Gastrocnemius amines after eight weeks of treadmill training versus sedentary control in male F344 rats

Six-month-old male Fischer 344 rats were trained on a treadmill five days a week for eight weeks, building up to 50-minute sessions at about 70% of maximal oxygen uptake. Sedentary males of the same cohort and age spent short daily sessions on a stationary treadmill. A targeted panel of amino acids and related amines was quantified in powdered gastrocnemius muscle.

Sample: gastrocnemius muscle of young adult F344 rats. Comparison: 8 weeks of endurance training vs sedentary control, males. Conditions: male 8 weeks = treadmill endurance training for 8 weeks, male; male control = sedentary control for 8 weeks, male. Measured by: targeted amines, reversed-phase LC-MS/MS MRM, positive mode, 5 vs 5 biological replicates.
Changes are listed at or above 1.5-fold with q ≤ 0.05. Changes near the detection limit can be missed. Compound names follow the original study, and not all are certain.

Of 36 compounds tested, none was higher and 1 lower in “male 8 weeks” than in “male control”.

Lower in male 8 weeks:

| Molecule | Factor | Replicates agreeing |
| --- | --- | --- |
| Sarcosine | 1.7-fold | 5/5 |

Sarcosine (N-methylglycine) is lower in trained muscle. Sarcosine is formed by methylation of glycine and links to one-carbon and methyl-group metabolism. Males trained for shorter periods also tend toward lower sarcosine than their sedentary controls.